Title: Gallus gallus GATD3A (Glutamine amidotransferase like class 1 domain containing 3A) [F1NT93]

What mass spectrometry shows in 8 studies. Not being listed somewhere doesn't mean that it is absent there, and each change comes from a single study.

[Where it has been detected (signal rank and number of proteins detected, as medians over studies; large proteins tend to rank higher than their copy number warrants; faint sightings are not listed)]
  liver [rank 290 of 5300 (1 study)]
  chondrogenic micromass culture [rank 660 of 5900 (1 study)]
  brain [rank 950 of 6300 (1 study)]
  midbrain [rank 1500 of 5800 (1 study)]
  bursa of Fabricius (Gallus gallus with Reticuloendotheliosis virus) [rank 1900 of 5600 (1 study)]

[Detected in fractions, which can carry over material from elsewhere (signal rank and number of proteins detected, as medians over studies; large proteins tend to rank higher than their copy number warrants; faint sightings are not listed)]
  pectoralis major muscle, sarcoplasmic reticulum [rank 350 of 1700 (1 study)]
  DT40 cells, chromatin [rank 680 of 3800 (1 study)]

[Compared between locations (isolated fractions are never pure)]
  migrasomes (trypsin) vs cell body — Gallus gallus embryo cells — 2.4-fold higher (n=2)